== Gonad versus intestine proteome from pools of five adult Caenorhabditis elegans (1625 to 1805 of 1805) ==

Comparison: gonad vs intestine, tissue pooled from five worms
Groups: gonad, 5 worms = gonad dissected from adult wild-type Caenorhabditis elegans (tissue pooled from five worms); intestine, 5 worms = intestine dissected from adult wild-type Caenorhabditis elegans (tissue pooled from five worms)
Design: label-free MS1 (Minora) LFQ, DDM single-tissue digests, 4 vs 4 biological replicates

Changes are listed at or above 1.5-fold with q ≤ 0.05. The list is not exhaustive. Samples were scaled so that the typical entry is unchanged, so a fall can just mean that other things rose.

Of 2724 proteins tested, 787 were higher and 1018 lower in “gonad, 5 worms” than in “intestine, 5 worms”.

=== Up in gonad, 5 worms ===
dlc-1 (Dynein light chain 1, cytoplasmic): 1.9x, 4/4 agree; usp-14 (Ubiquitin carboxyl-terminal hydrolase 14): 1.9x, 4/4 agree; CELE_F25E2.2 (ShKT domain-containing protein): 1.9x, 4/4 agree; exos-2 (Exosome complex component RRP4 homolog): 1.9x, 4/4 agree; abcf-2 (ABC transporter, class F): 1.9x, 4/4 agree; gsp-1 (Serine/threonine-protein phosphatase PP1-alpha): 1.9x, 4/4 agree; aly-3 (FoP_duplication domain-containing protein): 1.9x, 4/4 agree; uev-1 (Ubiquitin-conjugating enzyme E2 variant 1): 1.9x, 4/4 agree; hmg-1.1 (HMG box domain-containing protein): 1.9x, 4/4 agree; rpn-12 (26S proteasome non-ATPase regulatory subunit 8): 1.9x, 4/4 agree; CELE_M142.5 (AD domain-containing protein): 1.9x, 4/4 agree; CELE_K07A1.10 (Growth arrest and DNA damage-inducible proteins-interacting protein 1): 1.8x, 4/4 agree; rap-1 (Ras-related protein Rap-1): 1.8x, 4/4 agree.
hars-1 (Histidine--tRNA ligase): 1.8x, 4/4 agree; math-33 (Ubiquitin carboxyl-terminal hydrolase 7): 1.8x, 4/4 agree; rsks-1 (Ribosomal protein S6 kinase beta): 1.8x, 4/4 agree; npl-4.2 (Nuclear protein localization protein 4 homolog 2): 1.8x, 4/4 agree; ubh-4 (Ubiquitin carboxyl-terminal hydrolase ubh-4): 1.8x, 4/4 agree; sucg-1 (Succinate--CoA ligase [GDP-forming] subunit beta, mitochondrial): 1.8x, 4/4 agree; cif-1 (COP9/Signalosome and eIF3 complex-shared subunit 1): 1.8x, 4/4 agree; icd-1 (Transcription factor BTF3 homolog): 1.8x, 4/4 agree; pbs-1 (Proteasome subunit beta): 1.8x, 4/4 agree; rpb-8 (Probable DNA-directed RNA polymerases I, II, and III subunit RPABC3): 1.8x, 4/4 agree; ncbp-1 (Nuclear cap-binding protein subunit 1): 1.8x, 4/4 agree; hsp-1 (Heat shock protein hsp-1): 1.8x, 4/4 agree; rad-23 (UV excision repair protein RAD23): 1.8x, 4/4 agree.
eif-3.G (Eukaryotic translation initiation factor 3 subunit G): 1.8x, 4/4 agree; stl-1 (Stomatin-like protein stl-1): 1.8x, 4/4 agree; gyf-1 (GYF domain-containing protein gyf-1): 1.8x, 4/4 agree; pbs-7 (Proteasome subunit beta): 1.8x, 4/4 agree; rpn-5 (PCI domain-containing protein): 1.8x, 4/4 agree; mrps-6 (Mitochondrial Ribosomal Protein, Small): 1.8x, 4/4 agree; daf-41 (Co-chaperone protein daf-41): 1.8x, 4/4 agree; eif-2gamma (protein-synthesizing GTPase): 1.7x, 4/4 agree; rpt-3 (Probable 26S proteasome regulatory subunit 6B): 1.7x, 4/4 agree; npp-20 (Protein SEC13 homolog): 1.7x, 4/4 agree; snr-7 (Probable small nuclear ribonucleoprotein G): 1.7x, 4/4 agree; rpn-3 (26S proteasome non-ATPase regulatory subunit 3): 1.7x, 4/4 agree; hpo-29 (N-alpha-acetyltransferase 16, NatA auxiliary subunit): 1.7x, 4/4 agree.
pfn-1 (Profilin-1): 1.7x, 4/4 agree; CELE_Y53G8AR.6 (SAP domain-containing protein): 1.7x, 4/4 agree; eif-3.L (Eukaryotic translation initiation factor 3 subunit L): 1.7x, 4/4 agree; CELE_W08E12.7 (Peptidase_M24 domain-containing protein): 1.7x, 4/4 agree; ima-3 (Importin subunit alpha-3): 1.7x, 4/4 agree; fubl-2 (K Homology domain-containing protein): 1.7x, 4/4 agree; mrps-34 (Mitochondrial Ribosomal Protein, Small): 1.7x, 4/4 agree; rpn-7 (26S proteasome non-ATPase regulatory subunit 6): 1.7x, 4/4 agree; rpt-4 (Probable 26S proteasome regulatory subunit 10B): 1.7x, 4/4 agree; eif-2alpha (Eukaryotic translation initiation factor 2 subunit 1): 1.7x, 4/4 agree; ctps-1 (CTP synthase): 1.7x, 4/4 agree; cand-1 (Cullin-associated NEDD8-dissociated protein 1): 1.7x, 4/4 agree; mrps-30 (Mitochondrial Ribosomal Protein, Small): 1.6x, 4/4 agree.
Y57G11C.3 (Putative 6-phosphogluconolactonase): 1.6x, 4/4 agree; rsp-3 (Probable splicing factor, arginine/serine-rich 3): 1.6x, 4/4 agree; CELE_F53F4.11 (Ribosomal L1 domain-containing protein): 1.6x, 4/4 agree; mrps-14 (Small ribosomal subunit protein uS14m): 1.6x, 4/4 agree; gpd-1 (Glyceraldehyde-3-phosphate dehydrogenase 1): 1.6x, 4/4 agree; hsp-4 (Endoplasmic reticulum chaperone BiP homolog): 1.6x, 4/4 agree; mrpl-49 (Large ribosomal subunit protein mL49): 1.6x, 4/4 agree; dnj-12 (DNaJ domain (Prokaryotic heat shock protein)): 1.6x, 4/4 agree; dars-1 (Aspartate--tRNA ligase, cytoplasmic): 1.6x, 4/4 agree; tbca-1 (Tubulin-specific chaperone A): 1.6x, 4/4 agree; rpt-1 (26S proteasome regulatory subunit 7): 1.6x, 4/4 agree; txl-1 (ThioredoXin-Like): 1.6x, 4/4 agree; nmt-1 (Probable glycylpeptide N-tetradecanoyltransferase): 1.6x, 4/4 agree.
sgt-1 (SGTA_dimer domain-containing protein): 1.6x, 4/4 agree; pfd-6 (Probable prefoldin subunit 6): 1.6x, 4/4 agree; pbs-4 (Proteasome subunit beta type-2): 1.6x, 4/4 agree; eif-3.E (Eukaryotic translation initiation factor 3 subunit E): 1.6x, 4/4 agree; rpn-2 (26S proteasome non-ATPase regulatory subunit 1): 1.6x, 4/4 agree; gcn-1 (TOG domain-containing protein): 1.6x, 4/4 agree; abce-1 (ABC transporter, class E): 1.6x, 4/4 agree; egl-45 (Eukaryotic translation initiation factor 3 subunit A): 1.6x, 4/4 agree; mrpl-19 (Large ribosomal subunit protein bL19m): 1.6x, 4/4 agree; let-92 (Serine/threonine-protein phosphatase 2A catalytic subunit): 1.6x, 4/4 agree; eif-3.j (Eukaryotic translation initiation factor 3 30 kDa subunit): 1.6x, 4/4 agree; iffb-1 (Eukaryotic translation initiation factor 5B): 1.6x, 4/4 agree; hip-1 (STI1 domain-containing protein): 1.6x, 4/4 agree.
dnj-19 (DNaJ domain (Prokaryotic heat shock protein)): 1.6x, 4/4 agree; cyn-7 (Peptidyl-prolyl cis-trans isomerase 7): 1.5x, 4/4 agree; ssb-1 (Sjogren Syndrome antigen B homolog): 1.5x, 4/4 agree; pygl-1 (Alpha-1,4 glucan phosphorylase): 1.5x, 4/4 agree; par-5 (14-3-3-like protein 1): 1.5x, 4/4 agree; pas-4 (Proteasome subunit alpha type-7): 1.5x, 4/4 agree; eif-3.I (Eukaryotic translation initiation factor 3 subunit I): 1.5x, 4/4 agree; dpf-5 (acylaminoacyl-peptidase): 1.5x, 4/4 agree; kin-3 (Casein kinase II subunit alpha): 1.5x, 4/4 agree; nars-1 (Asparagine--tRNA ligase, cytoplasmic): 1.5x, 4/4 agree; rpn-13 (Proteasomal ubiquitin receptor ADRM1 homolog): 1.5x, 4/4 agree; pas-6 (Proteasome subunit alpha type-1): 1.5x, 4/4 agree; eif-3.C (Eukaryotic translation initiation factor 3 subunit C): 1.5x, 4/4 agree.
eif-3.F (Eukaryotic translation initiation factor 3 subunit F): 1.5x, 4/4 agree; C28H8.3 (Uncharacterized helicase C28H8.3): 1.5x, 4/4 agree; pas-1 (Proteasome subunit alpha type-6): 1.5x, 4/4 agree; cyn-3 (Peptidyl-prolyl cis-trans isomerase 3): 1.5x, 4/4 agree.

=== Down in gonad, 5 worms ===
CELE_F59C6.5 (NADH dehydrogenase [ubiquinone] 1 beta subcomplex subunit 10): 2.1x, 4/4 agree; sec-24.1 (Yeast SEC homolog): 2.1x, 4/4 agree; nkb-1 (Sodium/potassium-transporting ATPase subunit beta-1): 2.1x, 4/4 agree; lgg-1 (Protein lgg-1): 2.1x, 4/4 agree; letm-1 (LETM1 (Leucine zipper, EF-hand, TransMembrane mitochondrial protein) homolog): 2.1x, 4/4 agree; nduf-7 (Probable NADH dehydrogenase [ubiquinone] iron-sulfur protein 7, mitochondrial): 2.1x, 4/4 agree; oxy-5 (Uncharacterized protein): 2.1x, 4/4 agree; pdha-1 (Probable pyruvate dehydrogenase E1 component subunit alpha, mitochondrial): 2.1x, 4/4 agree; CELE_Y43F8C.7 (ER membrane protein complex subunit 10): 2.1x, 4/4 agree; CELE_T24H7.9 (GyrI-like domain-containing protein): 2.1x, 4/4 agree; CELE_T09A5.15 (Small integral membrane protein 26): 2.1x, 4/4 agree; cnx-1 (Calnexin): 2x, 4/4 agree; CELE_W04C9.2 (MICOS complex subunit MIC13): 2x, 4/4 agree.
CELE_Y37E3.17 (Dimethylglycine dehydrogenase, mitochondrial): 2x, 4/4 agree; nduo-5 (NADH-ubiquinone oxidoreductase chain 5): 2x, 4/4 agree; tpp-2 (Tripeptidyl-peptidase 2): 2x, 4/4 agree; did-2 (Doa4-Independent Degradation, homologous to yeast Did2): 2x, 4/4 agree; emc-1 (ER membrane protein complex subunit 1): 2x, 4/4 agree; acer-1 (Acetyl-CoA hydrolase): 2x, 4/4 agree; chch-3 (MICOS complex subunit MIC19): 2x, 4/4 agree; copd-1 (Probable coatomer subunit delta): 2x, 4/4 agree; dlst-1 (Dihydrolipoyllysine-residue succinyltransferase component of 2-oxoglutarate dehydrogenase complex, mitochondrial): 2x, 4/4 agree; ttr-45 (TransThyretin-Related family domain): 2x, 4/4 agree; chc-1 (Probable clathrin heavy chain 1): 2x, 4/4 agree; ltah-1.2 (Leuk-A4-hydro_C domain-containing protein): 2x, 4/4 agree; odr-8 (Ufm1-specific protease): 2x, 4/4 agree.
ndus-8 (Probable NADH dehydrogenase [ubiquinone] iron-sulfur protein 8, mitochondrial): 2x, 4/4 agree; dlat-1 (Dihydrolipoyllysine-residue acetyltransferase component of pyruvate dehydrogenase complex, mitochondrial): 2x, 4/4 agree; vit-6 (Vitellogenin-6): 2x, 4/4 agree; nft-1 (Nitrilase and fragile histidine triad fusion protein NitFhit): 2x, 4/4 agree; gpdh-3 (Probable glycerol-3-phosphate dehydrogenase, mitochondrial): 1.9x, 4/4 agree; pdhb-1 (Pyruvate dehydrogenase E1 component subunit beta, mitochondrial): 1.9x, 4/4 agree; gop-3 (SAM50-like protein gop-3): 1.9x, 4/4 agree; spcs-2 (Signal peptidase complex subunit 2): 1.9x, 4/4 agree; msra-1 (peptide-methionine (S)-S-oxide reductase): 1.9x, 4/4 agree; arl-8 (ADP-ribosylation factor-like protein 8B): 1.9x, 4/4 agree; ndua-12 (Probable NADH dehydrogenase [ubiquinone] 1 alpha subcomplex subunit 12): 1.9x, 4/4 agree; CELE_K12C11.1 (AMP_N domain-containing protein): 1.9x, 4/4 agree; mca-3 (Calcium-transporting ATPase): 1.8x, 4/4 agree.
T03F6.3 (Glucosamine-6-phosphate deaminase): 1.8x, 4/4 agree; CELE_W09D10.4 (Protein phosphatase): 1.8x, 4/4 agree; lec-6 (Galectin): 1.8x, 4/4 agree; copg-1 (Probable coatomer subunit gamma): 1.8x, 4/4 agree; rab-5 (RAB family): 1.8x, 4/4 agree; spp-14 (Saposin B-type domain-containing protein): 1.8x, 4/4 agree; gln-3 (Glutamine synthetase): 1.8x, 4/4 agree; CELE_Y56A3A.19 (Acyl carrier protein): 1.8x, 4/4 agree; tomm-70 (Mitochondrial import receptor subunit tomm-70): 1.8x, 4/4 agree; CELE_Y94H6A.10 (Ulp1 protease family, C-terminal catalytic domain containing protein): 1.8x, 4/4 agree; CELE_T02G5.7 (Acetyl-CoA C-acetyltransferase): 1.8x, 4/4 agree; copb-1 (Coatomer subunit beta): 1.8x, 4/4 agree; CELE_F25H2.4 (MPN domain-containing protein): 1.8x, 4/4 agree.
clk-1 (NADPH-dependent 3-demethoxyubiquinone 3-hydroxylase, mitochondrial): 1.8x, 4/4 agree; gspd-1 (Glucose-6-phosphate 1-dehydrogenase): 1.8x, 4/4 agree; lap-1 (Leucine aminopeptidase 1): 1.7x, 4/4 agree; rpl-28 (Large ribosomal subunit protein eL28): 1.7x, 4/4 agree; cope-1 (Coatomer subunit epsilon): 1.7x, 4/4 agree; lec-1 (32 kDa beta-galactoside-binding lectin): 1.7x, 4/4 agree; let-754 (Adenylate kinase): 1.7x, 4/4 agree; cuc-1 (Copper chaperone): 1.7x, 4/4 agree; emc-2 (ER membrane protein complex subunit 2): 1.7x, 4/4 agree; ccdc-47 (PAT complex subunit CCDC47): 1.7x, 4/4 agree; lap-2 (Putative aminopeptidase W07G4.4): 1.7x, 4/4 agree; CELE_VF13D12L.3 (Malate dehydrogenase): 1.7x, 4/4 agree; CELE_F56A8.3 (Disease resistance R13L4/SHOC-2-like LRR domain-containing protein): 1.7x, 4/4 agree.
rab-11.1 (Ras-related protein rab-11.1): 1.7x, 4/4 agree; coq-5 (2-methoxy-6-polyprenyl-1,4-benzoquinol methylase, mitochondrial): 1.7x, 4/4 agree; sod-2 (Superoxide dismutase [Mn] 1, mitochondrial): 1.7x, 4/4 agree; C34C12.8 (GrpE protein homolog, mitochondrial): 1.7x, 4/4 agree; adah-1 (A_deaminase domain-containing protein): 1.7x, 4/4 agree; fahd-1 (Oxaloacetate tautomerase fahd-1, mitochondrial): 1.6x, 4/4 agree; rla-2 (60S acidic ribosomal protein P2): 1.6x, 4/4 agree; alh-12 (Aldedh domain-containing protein): 1.6x, 4/4 agree; acly-1 (Probable ATP-citrate synthase): 1.6x, 4/4 agree; sec-23 (Protein transport protein SEC23): 1.6x, 4/4 agree; mev-1 (Succinate dehydrogenase cytochrome b560 subunit, mitochondrial): 1.6x, 4/4 agree; pdi-1 (Protein disulfide-isomerase 1): 1.6x, 4/4 agree; sucl-2 (Succinate--CoA ligase): 1.6x, 4/4 agree.
copa-1 (Coatomer subunit alpha): 1.6x, 4/4 agree; ZK1307.1 (Uncharacterized protein ZK1307.1): 1.6x, 4/4 agree; glrx-5 (Glutaredoxin domain-containing protein): 1.6x, 4/4 agree; tfg-1 (Protein tfg-1): 1.6x, 4/4 agree; lars-1 (Leucine--tRNA ligase): 1.6x, 4/4 agree; cyn-1 (Peptidyl-prolyl cis-trans isomerase 1): 1.5x, 4/4 agree; idha-1 (Probable isocitrate dehydrogenase [NAD] subunit alpha, mitochondrial): 1.5x, 4/4 agree; gpx-2 (Glutathione peroxidase 2): 1.5x, 4/4 agree.